# Transcription factor 25, putative (PF3D7_0506800), Plasmodium falciparum [Q8I434]

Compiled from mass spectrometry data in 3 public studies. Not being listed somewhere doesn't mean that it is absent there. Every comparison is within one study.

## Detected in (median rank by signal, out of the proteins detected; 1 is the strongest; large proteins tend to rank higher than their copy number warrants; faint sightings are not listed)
- gametocytes — #1200 of 4300 (1 study)
- cultured cells — #1800 of 3800 (2 studies, 1500 to 2100)
- asexual blood stage (Plasmodium falciparum with Homo sapiens) — #2700 of 5900 (1 study)

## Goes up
- Plasmodium falciparum parasites in cultured human red blood cells, whole cell lysate; GID2 knockout vs wild type: 1.8x (n=5)